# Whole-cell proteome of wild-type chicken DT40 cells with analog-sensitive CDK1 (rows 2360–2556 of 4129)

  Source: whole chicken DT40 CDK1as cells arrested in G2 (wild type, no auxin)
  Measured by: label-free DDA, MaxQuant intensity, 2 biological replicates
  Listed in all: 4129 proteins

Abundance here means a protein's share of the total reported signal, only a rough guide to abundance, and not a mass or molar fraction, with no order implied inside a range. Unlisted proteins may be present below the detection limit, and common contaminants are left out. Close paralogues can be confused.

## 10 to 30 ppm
gene	protein name
A0A3Q3AMM4	Peptide deformylase
AARS2	Alanine--tRNA ligase
ABAT	4-aminobutyrate aminotransferase, mitochondrial
ABHD12	Lysophosphatidylserine lipase ABHD12
ABRACL	Costars family protein ABRACL
ACADSB	Short/branched chain specific acyl-CoA dehydrogenase, mitochondrial
ACAP2	Arf-GAP with coiled-coil, ANK repeat and PH domain-containing protein 2
AHCYL1	Adenosylhomocysteinase like 1
AK6	Adenylate kinase isoenzyme 6
ANAPC1	Anaphase promoting complex subunit 1
APOA1	Apolipoprotein A-I
ARMC8	Armadillo repeat-containing protein 8
ATP6V0D1	V-type proton ATPase subunit
ATP6V1G1	V-type proton ATPase subunit G
BAAT	Bile acid-CoA:amino acid N-acyltransferase
BCAP29	Endoplasmic reticulum transmembrane protein
BCL2L1	Bcl-2-like protein 1
BEND3	BEN domain containing 3
C17orf75	Chromosome 17 open reading frame 75
CAPG	Capping actin protein, gelsolin like
CAPN1	Calpain-1 catalytic subunit
CCDC134	Coiled-coil domain containing 134
CCDC25	Coiled-coil domain-containing protein 25
CCDC50	Coiled-coil domain-containing protein 50
CCNH	Cyclin-H
CD1C	CD1c molecule
CFAP20	Cilia- and flagella-associated protein 20
CHD9	DNA helicase
CIT	Citron Rho-interacting kinase
COA3	Cytochrome c oxidase assembly factor 3
COG7	Conserved oligomeric Golgi complex subunit 7
COMT	catechol O-methyltransferase
COQ6	Ubiquinone biosynthesis monooxygenase COQ6, mitochondrial
COQ9	Ubiquinone biosynthesis protein
CSTF3	Cleavage stimulation factor subunit 3
CTNNA1	Catenin alpha 1
CYRIA	CYFIP-related Rac1 interactor A
DBI	Acyl-CoA-binding protein
DCUN1D1	DCN1-like protein 1
DDX54	RNA helicase
DHX29	ATP-dependent RNA helicase DHX29
DMAP1	DNA methyltransferase 1 associated protein 1
DNAJB11	DnaJ homolog subfamily B member 11
DOCK7	Dedicator of cytokinesis 7
DPH6	Diphthine--ammonia ligase
EFR3A	EFR3 homolog A
EMC7	ER membrane protein complex subunit 7
ENTPD1	Ectonucleoside triphosphate diphosphohydrolase 1
FAHD2A	Fumarylacetoacetate hydrolase domain containing 2A
FAM192A	Family with sequence similarity 192 member A
FAM210A	Protein FAM210A
FAM76A	Protein FAM76A
FBXO21	F-box protein 21
FCF1	FCF1 rRNA-processing protein
FNBP1	Formin binding protein 1
FRG1BP	Protein FRG1
G6PC3	glucose-6-phosphatase
GATB	Glutamyl-tRNA(Gln) amidotransferase subunit B, mitochondrial
GEMIN2	Gem nuclear organelle associated protein 2
GHITM	Growth hormone inducible transmembrane protein
GID8	Glucose-induced degradation protein 8 homolog
GNAO1	Guanine nucleotide-binding protein G(o) subunit alpha
GOSR1	Golgi SNAP receptor complex member 1
GSTK1	Glutathione S-transferase kappa
GTF2E1	General transcription factor IIE subunit 1
GUSB	Glucuronidase beta
HBS1L	HBS1-like protein
HDAC8	Histone deacetylase 8
HDDC2	5-deoxynucleotidase HDDC2
HGS	Hepatocyte growth factor-regulated tyrosine kinase substrate
HMGA1	High mobility group protein HMG-I/HMG-Y
IER3IP1	Immediate early response 3-interacting protein 1
INTS14	Integrator complex subunit 14
INTS4	Integrator complex subunit 4
INTS5	Integrator complex subunit 5
IPO8	Importin 8
IREB2	Iron-responsive element-binding protein 2
ISCU	Iron-sulfur cluster assembly enzyme
ITM2A	Integral membrane protein 2
ITPRIP	Inositol 1,4,5-trisphosphate receptor-interacting protein
JAGN1	Protein jagunal homolog 1
JCHAIN	Joining chain of multimeric IgA and IgM
L3MBTL2	Lethal(3)malignant brain tumor-like protein 2
LAPTM5	Lysosomal protein transmembrane 5
LAS1L	LAS1 like ribosome biogenesis factor
LDAH	Lipid droplet-associated hydrolase
LMAN2L	Lectin, mannose binding 2 like
LOC107050163	very-long-chain enoyl-CoA reductase
LOC107055605	RBP2 ligase
LOC107056305	DNA-directed RNA polymerase
LOC427439	Nipped-B protein
LRRC8D	Leucine rich repeat containing 8 VRAC subunit D
MAP2K4	mitogen-activated protein kinase kinase
MAPK14	mitogen-activated protein kinase
MAT1A	S-adenosylmethionine synthase
MBNL3	Muscleblind like splicing regulator 3
MED14	Mediator of RNA polymerase II transcription subunit 14
mesd	LRP chaperone MESD
MKLN1	Muskelin 1
MOGS	Mannosyl-oligosaccharide glucosidase
MRPL16	Large ribosomal subunit protein uL16m
MRPL18	Mitochondrial ribosomal protein L18
MRPL19	Large ribosomal subunit protein bL19m
MRPL2	Large ribosomal subunit protein uL2
MRPL43	Large ribosomal subunit protein mL43
MRPS11	Mitochondrial ribosomal protein S11
MRPS6	Small ribosomal subunit protein bS6m
MT-ND1	NADH-ubiquinone oxidoreductase chain 1
MT-ND5	NADH-ubiquinone oxidoreductase chain 5
MUT	Methylmalonyl-CoA mutase, mitochondrial
NAPRT	Nicotinate phosphoribosyltransferase
NCBP2	Nuclear cap-binding protein subunit 2
NDE1	Nuclear distribution protein nudE homolog 1
NDUFA12	NADH dehydrogenase [ubiquinone] 1 alpha subcomplex subunit 12
NDUFA5	NADH dehydrogenase [ubiquinone] 1 alpha subcomplex subunit 5
NDUFB11	NADH dehydrogenase [ubiquinone] 1 beta subcomplex subunit 11, mitochondrial
NDUFS5	NADH dehydrogenase [ubiquinone] iron-sulfur protein 5
NEK9	non-specific serine/threonine protein kinase
NELFA	Negative elongation factor complex member A
NFKBIB	NFKB inhibitor beta
NKRF	NFKB repressing factor
NOL8	Nucleolar protein 8
NRAS/HRAS	GTPase NRas
NRBP1	Nuclear receptor binding protein 1
NUDCD2	NudC domain containing 2
ODR4	Protein odr-4 homolog
P00789	Calpain-1 catalytic subunit
P09203	Tubulin beta-1 chain
PALLD	Palladin, cytoskeletal associated protein
PAPD5	Terminal nucleotidyltransferase 4B
PCYT1A	choline-phosphate cytidylyltransferase
PDDC1	Glutamine amidotransferase-like class 1 domain-containing protein 1
PEX11B	Peroxisomal biogenesis factor 11 beta
PGAM5	Serine/threonine-protein phosphatase PGAM5, mitochondrial
POLE2	DNA polymerase epsilon subunit 2
PPIG	peptidylprolyl isomerase
PPIL2	RING-type E3 ubiquitin transferase
PPP3CB	Serine/threonine-protein phosphatase
PRORSD1P	PrdX deacylase domain-containing protein 1
PSMG1	Proteasome assembly chaperone 1
PURA	Purine rich element binding protein A
RASAL1	RAS protein activator like 1
RBM6	RNA binding motif protein 6
RHOG2	RHOG family member 2
RHOH	Ras homolog family member H
RHOT1	Mitochondrial Rho GTPase 1
RIDA	Reactive intermediate imine deaminase A homolog
RIPK1	Receptor interacting serine/threonine kinase 1
RPUSD4	Pseudouridylate synthase RPUSD4, mitochondrial
RRAGC	Ras-related GTP-binding protein
RSL24D1	Probable ribosome biogenesis protein RLP24
RUNX1	Runt-related transcription factor
SEC31B	SEC31 homolog B, COPII coat complex component
SH3BGRL3	SH3 domain-binding glutamic acid-rich-like protein 3
SLC25A24	Solute carrier family 25 member 24
SLC43A3	Solute carrier family 43 member 3
SLC4A7	Anion exchange protein
SLC7A3	Solute carrier family 7 member 3
SLTM	SAFB like transcription modulator
SMCHD1	Structural maintenance of chromosomes flexible hinge domain containing 1
SNF8	Vacuolar-sorting protein SNF8
SNX12	Sorting nexin 12
SORD	Sorbitol dehydrogenase
SRP9	Signal recognition particle 9 kDa protein
STUB1	E3 ubiquitin-protein ligase CHIP
SURF1	Surfeit locus protein 1
TAF9	Transcription initiation factor TFIID subunit 9
TBCE	Tubulin-specific chaperone E
TBCK	TBC domain-containing protein kinase-like protein
TBP	TATA-box-binding protein
TDP2	Tyrosyl-DNA phosphodiesterase 2
TDRD3	Tudor domain-containing protein 3
TFB1M	rRNA adenine N(6)-methyltransferase
TMED8	Transmembrane p24 trafficking protein family member 8
TMEM223	Ribonuclease H2 subunit C
TMEM43	Transmembrane protein 43
TRAPPC3	Trafficking protein particle complex subunit 3
TRAPPC4	Trafficking protein particle complex subunit 4
TRMT6	tRNA (adenine(58)-N(1))-methyltransferase non-catalytic subunit TRM6
TRPC4AP	Transient receptor potential cation channel subfamily C member 4 associated protein
TSSC1	Tumor suppressing subtransferable candidate 1
TST	Thiosulfate sulfurtransferase
TTF2	Transcription termination factor 2
TXNDC12	Thioredoxin domain-containing protein 12
UBE4B	Ubiquitination factor E4B
UQCC1	Ubiquinol-cytochrome c reductase complex assembly factor 1
VPS33B	Vacuolar protein sorting-associated protein 33B
VTA1	Vesicle trafficking 1
VWA8	von Willebrand factor A domain containing 8
WASHC5	WASH complex subunit 5
WDR26	WD repeat-containing protein 26
WDR55	WD repeat-containing protein 55
YIF1B	Protein YIF1
ZBTB8OS	Protein archease
ZC3H14	Zinc finger CCCH domain-containing protein 14
ZC3H18	Zinc finger CCCH-type containing 18
ZNF598	RING-type E3 ubiquitin transferase